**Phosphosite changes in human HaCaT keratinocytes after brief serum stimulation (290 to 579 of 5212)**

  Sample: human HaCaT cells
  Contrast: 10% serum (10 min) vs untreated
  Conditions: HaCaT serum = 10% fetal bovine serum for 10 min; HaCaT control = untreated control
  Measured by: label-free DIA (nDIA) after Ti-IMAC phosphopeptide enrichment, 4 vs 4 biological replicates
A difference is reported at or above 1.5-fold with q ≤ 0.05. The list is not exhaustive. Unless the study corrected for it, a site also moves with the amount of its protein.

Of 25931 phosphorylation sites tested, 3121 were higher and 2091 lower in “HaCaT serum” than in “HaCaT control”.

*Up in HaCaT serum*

| Gene name | Residue | Accession | Description | Factor | Consistent replicates |
| --- | --- | --- | --- | --- | --- |
| HPS4 | S354 | Q9NQG7 | BLOC-3 complex member HPS4 | 83x | 4/4 |
| ZNF638 | S299 | Q14966 | Zinc finger protein 638 | 82x | 4/4 |
| MAP2 | S833 | P11137 | Microtubule-associated protein 2 | 80x | 4/4 |
| PNPLA6 | S372 | Q8IY17 | Patatin-like phospholipase domain-containing protein 6 | 80x | 4/4 |
| PHF20L1 | T420 | A8MW92 | PHD finger protein 20-like protein 1 | 79x | 4/4 |
| ATAD5 | S817 | Q96QE3 | ATPase family AAA domain-containing protein 5 | 79x | 4/4 |
| TPR | S1660 | P12270 | Nucleoprotein TPR | 78x | 4/4 |
| ARHGEF11 | S655 | O15085 | Rho guanine nucleotide exchange factor 11 | 77x | 4/4 |
| DOCK6 | S40 | Q96HP0 | Dedicator of cytokinesis protein 6 | 76x | 4/4 |
| FAM83B | S802 | Q5T0W9 | Protein FAM83B | 76x | 4/4 |
| SMARCA4 | S1382 | P51532 | SWI/SNF-related matrix-associated actin-dependent regulator of chromatin subfamily A member 4 | 75x | 4/4 |
| RGL2 | S578 | O15211 | Ral guanine nucleotide dissociation stimulator-like 2 | 75x | 4/4 |
| COIL | S487 | P38432 | Coilin | 74x | 4/4 |
| RAI14 | T297 | Q9P0K7 | Ankycorbin | 73x | 4/4 |
| SPHK2 | S484 | Q9NRA0 | Sphingosine kinase 2 | 73x | 4/4 |
| MFF | T138 | Q9GZY8 | Mitochondrial fission factor | 72x | 4/4 |
| EPB41L1 | S648 | Q9H4G0 | Band 4.1-like protein 1 | 72x | 4/4 |
| ZNF704 | S77 | Q6ZNC4 | Zinc finger protein 704 | 71x | 4/4 |
| RPS6KA1 | S369 | Q15418 | Ribosomal protein S6 kinase alpha-1 | 71x | 4/4 |
| KAT7 | S50 | O95251 | Histone acetyltransferase KAT7 | 70x | 4/4 |
| AHNAK | T5184 | Q09666 | Neuroblast differentiation-associated protein AHNAK | 70x | 4/4 |
| LRATD2 | T289 | Q96KN1 | Protein LRATD2 | 70x | 4/4 |
| IRS2 | S365 | Q9Y4H2 | Insulin receptor substrate 2 | 70x | 4/4 |
| COBLL1 | S319 | Q53SF7 | Cordon-bleu protein-like 1 | 70x | 4/4 |
| INF2 | Y1079 | Q27J81 | Inverted formin-2 | 69x | 4/4 |
| PCM1 | S93 | Q15154 | Pericentriolar material 1 protein | 69x | 4/4 |
| OSBPL5 | S35 | Q9H0X9 | Oxysterol-binding protein-related protein 5 | 68x | 4/4 |
| TICRR | S938 | Q7Z2Z1 | Treslin | 68x | 4/4 |
| EIF2AK4 | S1515 | Q9P2K8 | eIF-2-alpha kinase GCN2 | 68x | 4/4 |
| GAS2L1 | S352 | Q99501 | GAS2-like protein 1 | 68x | 4/4 |
| PPP1R12A | S618 | O14974 | Protein phosphatase 1 regulatory subunit 12A | 68x | 4/4 |
| MPRIP | S504 | Q6WCQ1 | Myosin phosphatase Rho-interacting protein | 67x | 4/4 |
| EEF1D | S60 | P29692 | Elongation factor 1-delta | 66x | 4/4 |
| PMS2 | Y519 | P54278 | Mismatch repair endonuclease PMS2 | 66x | 4/4 |
| GPATCH11 | S117 | Q8N954 | G patch domain-containing protein 11 | 65x | 4/4 |
| MELK | S336 | Q14680 | Maternal embryonic leucine zipper kinase | 65x | 4/4 |
| XPC | S903 | Q01831 | DNA repair protein complementing XP-C cells | 65x | 4/4 |
| CDT1 | S73 | Q9H211 | DNA replication factor Cdt1 | 65x | 4/4 |
| JCAD | S1281 | Q9P266 | Junctional cadherin 5-associated protein | 64x | 4/4 |
| VPS54 | S8 | Q9P1Q0 | Vacuolar protein sorting-associated protein 54 | 63x | 4/4 |
| ACD | S349 | Q96AP0 | Adrenocortical dysplasia protein homolog | 63x | 4/4 |
| ZNF217 | S974 | O75362 | Zinc finger protein 217 | 63x | 4/4 |
| AHNAK2 | S4185 | Q8IVF2 | Protein AHNAK2 | 63x | 4/4 |
| TANC2 | S1458 | Q9HCD6 | Protein TANC2 | 63x | 4/4 |
| KAT7 | S102 | O95251 | Histone acetyltransferase KAT7 | 63x | 4/4 |
| DHX30 | S226 | Q7L2E3 | ATP-dependent RNA helicase DHX30 | 63x | 4/4 |
| ALYREF | S94 | Q86V81 | THO complex subunit 4 | 63x | 4/4 |
| ASXL2 | S634 | Q76L83 | Putative Polycomb group protein ASXL2 | 63x | 4/4 |
| IWS1 | S720 | Q96ST2 | Protein IWS1 homolog | 63x | 4/4 |
| DLGAP5 | S690 | Q15398 | Disks large-associated protein 5 | 62x | 4/4 |
| ARAF | T181 | P10398 | Serine/threonine-protein kinase A-Raf | 62x | 4/4 |
| RHOBTB3 | S213 | O94955 | Rho-related BTB domain-containing protein 3 | 62x | 4/4 |
| FBXO42 | S578 | Q6P3S6 | F-box only protein 42 | 62x | 4/4 |
| EHBP1 | T663 | Q8NDI1 | EH domain-binding protein 1 | 62x | 4/4 |
| TNK2 | S774 | Q07912 | Activated CDC42 kinase 1 | 62x | 4/4 |
| NUP98 | S1769 | P52948 | Nuclear pore complex protein Nup98-Nup96 | 61x | 4/4 |
| IRF2BP2 | T404 | Q7Z5L9 | Interferon regulatory factor 2-binding protein 2 | 60x | 4/4 |
| PCIF1 | T150 | Q9H4Z3 | mRNA (2'-O-methyladenosine-N(6)-)-methyltransferase | 60x | 4/4 |
| IRS2 | S1174 | Q9Y4H2 | Insulin receptor substrate 2 | 59x | 4/4 |
| WAPL | S130 | Q7Z5K2 | Wings apart-like protein homolog | 59x | 4/4 |
| MGRN1 | S524 | O60291 | E3 ubiquitin-protein ligase MGRN1 | 59x | 4/4 |
| ARHGAP35 | S773 | Q9NRY4 | Rho GTPase-activating protein 35 | 59x | 4/4 |
| KLC3 | S495 | Q6P597 | Kinesin light chain 3 | 59x | 4/4 |
| ITPRID2 | S1134 | P28290 | Protein ITPRID2 | 59x | 4/4 |
| SYNE2 | S6389 | Q8WXH0 | Nesprin-2 | 59x | 4/4 |
| DOCK5 | T1835 | Q9H7D0 | Dedicator of cytokinesis protein 5 | 59x | 4/4 |
| ARHGAP32 | S2016 | A7KAX9 | Rho GTPase-activating protein 32 | 58x | 4/4 |
| PLEKHA7 | S569 | Q6IQ23 | Pleckstrin homology domain-containing family A member 7 | 58x | 4/4 |
| POLE | S1297 | Q07864 | DNA polymerase epsilon catalytic subunit A | 58x | 4/4 |
| AKT1 | T479 | P31749 | RAC-alpha serine/threonine-protein kinase | 58x | 4/4 |
| EIF4EBP2 | T46 | Q13542 | Eukaryotic translation initiation factor 4E-binding protein 2 | 58x | 4/4 |
| ZC3H4 | T1235 | Q9UPT8 | Zinc finger CCCH domain-containing protein 4 | 58x | 4/4 |
| INCENP | S218 | Q9NQS7 | Inner centromere protein | 57x | 4/4 |
| PHF2 | S929 | O75151 | Lysine-specific demethylase PHF2 | 57x | 4/4 |
| ZFC3H1 | S42 | O60293 | Zinc finger C3H1 domain-containing protein | 56x | 4/4 |
| TANC1 | S448 | Q9C0D5 | Protein TANC1 | 56x | 4/4 |
| TNK2 | Y827 | Q07912 | Activated CDC42 kinase 1 | 55x | 4/4 |
| EXPH5 | S738 | Q8NEV8 | Exophilin-5 | 55x | 4/4 |
| PAWR | S259 | Q96IZ0 | PRKC apoptosis WT1 regulator protein | 54x | 4/4 |
| NFIX | S265 | Q14938 | Nuclear factor 1 X-type | 54x | 4/4 |
| FOXP4 | S291 | Q8IVH2 | Forkhead box protein P4 | 54x | 4/4 |
| CCND1 | S219 | P24385 | G1/S-specific cyclin-D1 | 54x | 4/4 |
| RPS6KB1 | T444 | P23443 | Ribosomal protein S6 kinase beta-1 | 53x | 4/4 |
| CHAMP1 | T458 | Q96JM3 | Chromosome alignment-maintaining phosphoprotein 1 | 53x | 4/4 |
| RPS6KB1 | S447 | P23443 | Ribosomal protein S6 kinase beta-1 | 53x | 4/4 |
| KLF13 | S268 | Q9Y2Y9 | Krueppel-like factor 13 | 53x | 4/4 |
| NFKB2 | S858 | Q00653 | Nuclear factor NF-kappa-B p100 subunit | 53x | 4/4 |
| CHAMP1 | T152 | Q96JM3 | Chromosome alignment-maintaining phosphoprotein 1 | 53x | 4/4 |
| RFX1 | S94 | P22670 | MHC class II regulatory factor RFX1 | 52x | 4/4 |
| ZC3H11A | S761 | O75152 | Zinc finger CCCH domain-containing protein 11A | 52x | 4/4 |
| RANBP2 | S1832 | P49792 | E3 SUMO-protein ligase RanBP2 | 52x | 4/4 |
| BUD13 | S259 | Q9BRD0 | BUD13 homolog | 52x | 4/4 |
| NUMB | S241 | P49757 | Protein numb homolog | 52x | 4/4 |
| TMEM51 | S155 | Q9NW97 | Transmembrane protein 51 | 52x | 4/4 |
| PRICKLE1 | S683 | Q96MT3 | Prickle-like protein 1 | 51x | 4/4 |
| PCM1 | S1188 | Q15154 | Pericentriolar material 1 protein | 51x | 4/4 |
| MICALL1 | T416 | Q8N3F8 | MICAL-like protein 1 | 50x | 4/4 |
| MATR3 | S63 | P43243 | Matrin-3 | 50x | 4/4 |
| BRAF | T753 | P15056 | Serine/threonine-protein kinase B-raf | 49x | 4/4 |
| ZNF326 | S56 | Q5BKZ1 | DBIRD complex subunit ZNF326 | 49x | 4/4 |
| TAF9B | S147 | Q9HBM6 | Transcription initiation factor TFIID subunit 9B | 49x | 4/4 |
| CLIP2 | S49 | Q9UDT6 | CAP-Gly domain-containing linker protein 2 | 49x | 4/4 |
| GRHL1 | S77 | Q9NZI5 | Grainyhead-like protein 1 homolog | 49x | 4/4 |
| AKAP13 | S2561 | Q12802 | A-kinase anchor protein 13 | 49x | 4/4 |
| PRKAA1 | T183 | Q13131 | 5'-AMP-activated protein kinase catalytic subunit alpha-1 | 49x | 4/4 |
| RBM14 | S256 | Q96PK6 | RNA-binding protein 14 | 48x | 4/4 |
| GNG10 | S3 | P50151 | Guanine nucleotide-binding protein G(I)/G(S)/G(O) subunit gamma-10 | 48x | 4/4 |
| SENP3 | S44 | Q9H4L4 | Sentrin-specific protease 3 | 48x | 4/4 |
| ERF | S21 | P50548 | ETS domain-containing transcription factor ERF | 48x | 4/4 |
| GGA2 | S177 | Q9UJY4 | ADP-ribosylation factor-binding protein GGA2 | 48x | 4/4 |
| PTPN21 | S658 | Q16825 | Tyrosine-protein phosphatase non-receptor type 21 | 48x | 4/4 |
| MTM1 | S588 | Q13496 | Myotubularin | 47x | 4/4 |
| NUP153 | S648 | P49790 | Nuclear pore complex protein Nup153 | 47x | 4/4 |
| RBPMS | T118 | Q93062 | RNA-binding protein with multiple splicing | 47x | 4/4 |
| RPS6KA3 | T577 | P51812 | Ribosomal protein S6 kinase alpha-3 | 47x | 4/4 |
| STIM2 | S661 | Q9P246 | Stromal interaction molecule 2 | 47x | 4/4 |
| CIC | S1210 | Q96RK0 | Protein capicua homolog | 47x | 4/4 |
| PTPN13 | S454 | Q12923 | Tyrosine-protein phosphatase non-receptor type 13 | 47x | 4/4 |
| MTUS1 | S398 | Q9ULD2 | Microtubule-associated tumor suppressor 1 | 47x | 4/4 |
| DLG5 | T1301 | Q8TDM6 | Disks large homolog 5 | 47x | 4/4 |
| STAT3 | S701 | P40763 | Signal transducer and activator of transcription 3 | 47x | 4/4 |
| CASP8AP2 | S658 | Q9UKL3 | CASP8-associated protein 2 | 46x | 4/4 |
| HDAC9 | S451 | Q9UKV0 | Histone deacetylase 9 | 46x | 4/4 |
| NIPBL | S301 | Q6KC79 | Nipped-B-like protein | 46x | 4/4 |
| KAT6B | S355 | Q8WYB5 | Histone acetyltransferase KAT6B | 46x | 4/4 |
| FLNA | S1967 | P21333 | Filamin-A | 46x | 4/4 |
| HSPE1 | S51 | P61604 | 10 kDa heat shock protein, mitochondrial | 46x | 4/4 |
| ZZEF1 | S1540 | O43149 | Zinc finger ZZ-type and EF-hand domain-containing protein 1 | 46x | 4/4 |
| KRT5 | S582 | P13647 | Keratin, type II cytoskeletal 5 | 46x | 4/4 |
| PKP3 | T159 | Q9Y446 | Plakophilin-3 | 45x | 4/4 |
| DLG5 | S1075 | Q8TDM6 | Disks large homolog 5 | 45x | 4/4 |
| WDR62 | S49 | O43379 | WD repeat-containing protein 62 | 45x | 4/4 |
| MAST4 | S2462 | O15021 | Microtubule-associated serine/threonine-protein kinase 4 | 45x | 4/4 |
| ARID1A | T377 | O14497 | AT-rich interactive domain-containing protein 1A | 45x | 4/4 |
| AHCTF1 | S1884 | Q8WYP5 | Protein ELYS | 45x | 4/4 |
| KANSL3 | S527 | Q9P2N6 | KAT8 regulatory NSL complex subunit 3 | 45x | 4/4 |
| RPS6KA1 | S720 | Q15418 | Ribosomal protein S6 kinase alpha-1 | 45x | 4/4 |
| GLI1 | S640 | P08151 | Zinc finger protein GLI1 | 45x | 4/4 |
| BRD2 | S611 | P25440 | Bromodomain-containing protein 2 | 45x | 4/4 |
| ZFAND2B | S183 | Q8WV99 | AN1-type zinc finger protein 2B | 44x | 4/4 |
| DTL | S488 | Q9NZJ0 | Denticleless protein homolog | 44x | 4/4 |
| TXLNG | S105 | Q9NUQ3 | Gamma-taxilin | 44x | 4/4 |
| CCDC9B | S411 | Q6ZUT6 | Coiled-coil domain-containing protein 9B | 44x | 4/4 |
| HCAR2 | S326 | Q8TDS4 | Hydroxycarboxylic acid receptor 2 | 44x | 4/4 |
| EIF3A | S881 | Q14152 | Eukaryotic translation initiation factor 3 subunit A | 44x | 4/4 |

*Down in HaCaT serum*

| Gene name | Residue | Accession | Protein name | Factor | Consistent replicates |
| --- | --- | --- | --- | --- | --- |
| AJUBA | Y231 | Q96IF1 | LIM domain-containing protein ajuba | 51x | 4/4 |
| MPHOSPH8 | S403 | Q99549 | M-phase phosphoprotein 8 | 51x | 4/4 |
| INCENP | T145 | Q9NQS7 | Inner centromere protein | 50x | 4/4 |
| BLTP3A | S988 | Q6BDS2 | Bridge-like lipid transfer protein family member 3A | 49x | 4/4 |
| PPP1R37 | T588 | O75864 | Protein phosphatase 1 regulatory subunit 37 | 49x | 4/4 |
| KANSL1 | S827 | Q7Z3B3 | KAT8 regulatory NSL complex subunit 1 | 49x | 4/4 |
| ARHGAP21 | S1546 | Q5T5U3 | Rho GTPase-activating protein 21 | 49x | 4/4 |
| C15orf39 | S391 | Q6ZRI6 | Uncharacterized protein C15orf39 | 48x | 4/4 |
| DFFA | S207 | O00273 | DNA fragmentation factor subunit alpha | 48x | 4/4 |
| CDC73 | T359 | Q6P1J9 | Parafibromin | 48x | 4/4 |
| MEF2D | S192 | Q14814 | Myocyte-specific enhancer factor 2D | 47x | 4/4 |
| PPP2R3A | S686 | Q06190 | Serine/threonine-protein phosphatase 2A regulatory subunit B'' subunit alpha | 47x | 4/4 |
| RAD23A | S102 | P54725 | UV excision repair protein RAD23 homolog A | 47x | 4/4 |
| SRGAP1 | S1005 | Q7Z6B7 | SLIT-ROBO Rho GTPase-activating protein 1 | 47x | 4/4 |
| RALGPS2 | T290 | Q86X27 | Ras-specific guanine nucleotide-releasing factor RalGPS2 | 46x | 4/4 |
| SRRM2 | S1233 | Q9UQ35 | Serine/arginine repetitive matrix protein 2 | 46x | 4/4 |
| TANC1 | S444 | Q9C0D5 | Protein TANC1 | 46x | 4/4 |
| MAP2 | T1616 | P11137 | Microtubule-associated protein 2 | 46x | 4/4 |
| YAP1 | S164 | P46937 | Transcriptional coactivator YAP1 | 45x | 4/4 |
| HSPH1 | S773 | Q92598 | Heat shock protein 105 kDa | 45x | 4/4 |
| SRRM2 | S1693 | Q9UQ35 | Serine/arginine repetitive matrix protein 2 | 44x | 4/4 |
| NR1H3 | S198 | Q13133 | Oxysterols receptor LXR-alpha | 44x | 4/4 |
| MYO18A | S1068 | Q92614 | Unconventional myosin-XVIIIa | 44x | 4/4 |
| ARHGEF40 | S997 | Q8TER5 | Rho guanine nucleotide exchange factor 40 | 44x | 4/4 |
| ANKS1A | S624 | Q92625 | Ankyrin repeat and SAM domain-containing protein 1A | 44x | 4/4 |
| NECTIN4 | T456 | Q96NY8 | Nectin-4 | 44x | 4/4 |
| TMEM131 | T1550 | Q92545 | Transmembrane protein 131 | 43x | 4/4 |
| EMSY | S818 | Q7Z589 | BRCA2-interacting transcriptional repressor EMSY | 43x | 4/4 |
| PDZD2 | T1099 | O15018 | PDZ domain-containing protein 2 | 43x | 4/4 |
| AHNAK | S5418 | Q09666 | Neuroblast differentiation-associated protein AHNAK | 43x | 4/4 |
| AHNAK | S407 | Q09666 | Neuroblast differentiation-associated protein AHNAK | 43x | 4/4 |
| PTPDC1 | S394 | A2A3K4 | Protein tyrosine phosphatase domain-containing protein 1 | 43x | 4/4 |
| MCC | S317 | P23508 | Colorectal mutant cancer protein | 42x | 4/4 |
| WDR13 | S113 | Q9H1Z4 | WD repeat-containing protein 13 | 42x | 4/4 |
| DOCK10 | S1292 | Q96BY6 | Dedicator of cytokinesis protein 10 | 42x | 4/4 |
| ATP7A | S330 | Q04656 | Copper-transporting ATPase 1 | 42x | 4/4 |
| CLASP1 | S649 | Q7Z460 | CLIP-associating protein 1 | 41x | 4/4 |
| FAM110A | S252 | Q9BQ89 | Protein FAM110A | 41x | 4/4 |
| CYSRT1 | S94 | A8MQ03 | Cysteine-rich tail protein 1 | 41x | 4/4 |
| ANKHD1 | S1679 | Q8IWZ3 | Ankyrin repeat and KH domain-containing protein 1 | 41x | 4/4 |
| PRRC2A | T825 | P48634 | Protein PRRC2A | 41x | 4/4 |
| NHSL1 | S1181 | Q5SYE7 | NHS-like protein 1 | 41x | 4/4 |
| EPN1 | S420 | Q9Y6I3 | Epsin-1 | 41x | 4/4 |
| GBF1 | S1781 | Q92538 | Golgi-specific brefeldin A-resistance guanine nucleotide exchange factor 1 | 41x | 4/4 |
| ZBTB2 | S182 | Q8N680 | Zinc finger and BTB domain-containing protein 2 | 41x | 4/4 |
| TNIK | S548 | Q9UKE5 | TRAF2 and NCK-interacting protein kinase | 41x | 4/4 |
| AJUBA | S155 | Q96IF1 | LIM domain-containing protein ajuba | 40x | 4/4 |
| PHLDB2 | S414 | Q86SQ0 | Pleckstrin homology-like domain family B member 2 | 40x | 4/4 |
| ZSCAN5A | S296 | Q9BUG6 | Zinc finger and SCAN domain-containing protein 5A | 40x | 4/4 |
| WDR20 | S445 | Q8TBZ3 | WD repeat-containing protein 20 | 39x | 4/4 |
| VASP | T249 | P50552 | Vasodilator-stimulated phosphoprotein | 39x | 4/4 |
| GPR39 | S421 | O43194 | G-protein coupled receptor 39 | 39x | 4/4 |
| OSBPL8 | Y295 | Q9BZF1 | Oxysterol-binding protein-related protein 8 | 39x | 4/4 |
| TJP1 | T354 | Q07157 | Tight junction protein 1 | 39x | 4/4 |
| PTPN12 | T569 | Q05209 | Tyrosine-protein phosphatase non-receptor type 12 | 39x | 4/4 |
| HOXA3 | S263 | O43365 | Homeobox protein Hox-A3 | 39x | 4/4 |
| SGTA | T303 | O43765 | Small glutamine-rich tetratricopeptide repeat-containing protein alpha | 39x | 4/4 |
| PLEKHG3 | S1168 | A1L390 | Pleckstrin homology domain-containing family G member 3 | 38x | 4/4 |
| PLEKHA5 | S1092 | Q9HAU0 | Pleckstrin homology domain-containing family A member 5 | 38x | 4/4 |
| CCAR2 | S626 | Q8N163 | Cell cycle and apoptosis regulator protein 2 | 38x | 4/4 |
| EGFR | T1191 | P00533 | Epidermal growth factor receptor | 38x | 4/4 |
| MICALL1 | S484 | Q8N3F8 | MICAL-like protein 1 | 37x | 4/4 |
| NEDD4L | S449 | Q96PU5 | E3 ubiquitin-protein ligase NEDD4-like | 37x | 4/4 |
| SH2B1 | S125 | Q9NRF2 | SH2B adapter protein 1 | 37x | 4/4 |
| MINDY2 | S72 | Q8NBR6 | Ubiquitin carboxyl-terminal hydrolase MINDY-2 | 37x | 4/4 |
| GPATCH1 | S715 | Q9BRR8 | G patch domain-containing protein 1 | 37x | 4/4 |
| DNAJC1 | S381 | Q96KC8 | DnaJ homolog subfamily C member 1 | 37x | 4/4 |
| GPSM1 | S545 | Q86YR5 | G-protein-signaling modulator 1 | 37x | 4/4 |
| FRMD4B | T666 | Q9Y2L6 | FERM domain-containing protein 4B | 36x | 4/4 |
| AHNAK2 | T5715 | Q8IVF2 | Protein AHNAK2 | 36x | 4/4 |
| ARHGEF40 | S1433 | Q8TER5 | Rho guanine nucleotide exchange factor 40 | 36x | 4/4 |
| LZTS2 | S160 | Q9BRK4 | Leucine zipper putative tumor suppressor 2 | 36x | 4/4 |
| OSBPL8 | T54 | Q9BZF1 | Oxysterol-binding protein-related protein 8 | 36x | 4/4 |
| ARHGEF11 | S545 | O15085 | Rho guanine nucleotide exchange factor 11 | 36x | 4/4 |
| EEF2K | S396 | O00418 | Eukaryotic elongation factor 2 kinase | 36x | 4/4 |
| DOCK5 | T1800 | Q9H7D0 | Dedicator of cytokinesis protein 5 | 36x | 4/4 |
| MICALL2 | S249 | Q8IY33 | MICAL-like protein 2 | 35x | 4/4 |
| PRAG1 | S463 | Q86YV5 | Inactive tyrosine-protein kinase PRAG1 | 35x | 4/4 |
| C1orf226 | S244 | A1L170 | Uncharacterized protein C1orf226 | 35x | 4/4 |
| FOXO6 | S214 | A8MYZ6 | Forkhead box protein O6 | 34x | 4/4 |
| FAM13B | S760 | Q9NYF5 | Protein FAM13B | 34x | 4/4 |
| USP36 | S871 | Q9P275 | Ubiquitin carboxyl-terminal hydrolase 36 | 34x | 4/4 |
| SIPA1L1 | S1078 | O43166 | Signal-induced proliferation-associated 1-like protein 1 | 34x | 4/4 |
| SRRM2 | S895 | Q9UQ35 | Serine/arginine repetitive matrix protein 2 | 34x | 4/4 |
| PMS2 | S523 | P54278 | Mismatch repair endonuclease PMS2 | 34x | 4/4 |
| CFAP97 | S488 | Q9P2B7 | Cilia- and flagella-associated protein 97 | 33x | 4/4 |
| SSRP1 | Y554 | Q08945 | FACT complex subunit SSRP1 | 33x | 4/4 |
| RASAL2 | Y691 | Q9UJF2 | Ras GTPase-activating protein nGAP | 33x | 4/4 |
| ABL2 | T1050 | P42684 | Tyrosine-protein kinase ABL2 | 33x | 4/4 |
| MTCL1 | S196 | Q9Y4B5 | Microtubule cross-linking factor 1 | 33x | 4/4 |
| RPAP2 | S426 | Q8IXW5 | Putative RNA polymerase II subunit B1 CTD phosphatase RPAP2 | 33x | 4/4 |
| MICALL1 | S644 | Q8N3F8 | MICAL-like protein 1 | 33x | 4/4 |
| CLIP2 | S314 | Q9UDT6 | CAP-Gly domain-containing linker protein 2 | 33x | 4/4 |
| SLAIN2 | S433 | Q9P270 | SLAIN motif-containing protein 2 | 32x | 4/4 |
| NHSL1 | S1402 | Q5SYE7 | NHS-like protein 1 | 32x | 4/4 |
| UBN1 | S1025 | Q9NPG3 | Ubinuclein-1 | 32x | 4/4 |
| ZC3H7B | S217 | Q9UGR2 | Zinc finger CCCH domain-containing protein 7B | 32x | 4/4 |
| TPR | S632 | P12270 | Nucleoprotein TPR | 32x | 4/4 |
| ZDHHC5 | S370 | Q9C0B5 | Palmitoyltransferase ZDHHC5 | 31x | 4/4 |
| MIA2 | Y1127 | Q96PC5 | Melanoma inhibitory activity protein 2 | 31x | 4/4 |
| TRAFD1 | S530 | O14545 | TRAF-type zinc finger domain-containing protein 1 | 31x | 4/4 |
| MICALL1 | S640 | Q8N3F8 | MICAL-like protein 1 | 31x | 4/4 |
| DCAF10 | S63 | Q5QP82 | DDB1- and CUL4-associated factor 10 | 31x | 4/4 |
| FRYL | S1921 | O94915 | Protein furry homolog-like | 31x | 4/4 |
| CDC40 | S43 | O60508 | Pre-mRNA-processing factor 17 | 31x | 4/4 |
| ITSN1 | S986 | Q15811 | Intersectin-1 | 31x | 4/4 |
| ACTN4 | T445 | O43707 | Alpha-actinin-4 | 31x | 4/4 |
| DCP1A | S373 | Q9NPI6 | mRNA-decapping enzyme 1A | 31x | 4/4 |
| FTSJ3 | Y587 | Q8IY81 | pre-rRNA 2'-O-ribose RNA methyltransferase FTSJ3 | 31x | 4/4 |
| FOXK1 | S249 | P85037 | Forkhead box protein K1 | 30x | 4/4 |
| ALG5 | S62 | Q9Y673 | Dolichyl-phosphate beta-glucosyltransferase | 30x | 4/4 |
| PXN | S188 | P49023 | Paxillin | 30x | 4/4 |
| ZNF687 | S1085 | Q8N1G0 | Zinc finger protein 687 | 30x | 4/4 |
| SLC9A7 | S695 | Q96T83 | Sodium/hydrogen exchanger 7 | 30x | 4/4 |
| AAGAB | S215 | Q6PD74 | Alpha- and gamma-adaptin-binding protein p34 | 30x | 4/4 |
| TACC2 | S1822 | O95359 | Transforming acidic coiled-coil-containing protein 2 | 29x | 4/4 |
| NSMCE3 | S304 | Q96MG7 | Non-structural maintenance of chromosomes element 3 homolog | 29x | 4/4 |
| RREB1 | S1273 | Q92766 | Ras-responsive element-binding protein 1 | 29x | 4/4 |
| RAF1 | S296 | P04049 | RAF proto-oncogene serine/threonine-protein kinase | 29x | 4/4 |
| FAM83H | T888 | Q6ZRV2 | Protein FAM83H | 29x | 4/4 |
| ZNF644 | T165 | Q9H582 | Zinc finger protein 644 | 29x | 4/4 |
| NHSL1 | S1399 | Q5SYE7 | NHS-like protein 1 | 28x | 4/4 |
| TNRC6A | S1224 | Q8NDV7 | Trinucleotide repeat-containing gene 6A protein | 28x | 4/4 |
| FASN | T1420 | P49327 | Fatty acid synthase | 28x | 4/4 |
| SRRM2 | S2688 | Q9UQ35 | Serine/arginine repetitive matrix protein 2 | 28x | 4/4 |
| MAP3K11 | S524 | Q16584 | Mitogen-activated protein kinase kinase kinase 11 | 28x | 4/4 |
| SRSF8 | S156 | Q9BRL6 | Serine/arginine-rich splicing factor 8 | 28x | 4/4 |
| ACTB | S233 | P60709 | Actin, cytoplasmic 1 | 27x | 4/4 |
| TICRR | S120 | Q7Z2Z1 | Treslin | 27x | 4/4 |
| LRCH3 | S419 | Q96II8 | DISP complex protein LRCH3 | 27x | 4/4 |
| CNK3/IPCEF1 | S383 | G9CGD6 | CNK3/IPCEF1 fusion protein | 27x | 4/4 |
| ECT2 | Y429 | Q9H8V3 | Protein ECT2 | 27x | 4/4 |
| DLG5 | S1252 | Q8TDM6 | Disks large homolog 5 | 27x | 4/4 |
| AATF | T146 | Q9NY61 | Protein AATF | 27x | 4/4 |
| PKP3 | S287 | Q9Y446 | Plakophilin-3 | 27x | 4/4 |
| HIVEP2 | S771 | P31629 | Transcription factor HIVEP2 | 27x | 4/4 |
| FAM83B | S5 | Q5T0W9 | Protein FAM83B | 26x | 4/4 |
| SLC25A1 | S156 | P53007 | Tricarboxylate transport protein, mitochondrial | 26x | 4/4 |
| DMXL2 | S929 | Q8TDJ6 | DmX-like protein 2 | 26x | 4/4 |
| CEP170 | T1277 | Q5SW79 | Centrosomal protein of 170 kDa | 26x | 4/4 |
| TACC2 | S197 | O95359 | Transforming acidic coiled-coil-containing protein 2 | 26x | 4/4 |
| VGLL1 | S116 | Q99990 | Transcription cofactor vestigial-like protein 1 | 26x | 4/4 |
| GPATCH8 | S766 | Q9UKJ3 | G patch domain-containing protein 8 | 26x | 4/4 |
| PPP1R13L | S84 | Q8WUF5 | RelA-associated inhibitor | 26x | 4/4 |
| RAI14 | S411 | Q9P0K7 | Ankycorbin | 26x | 4/4 |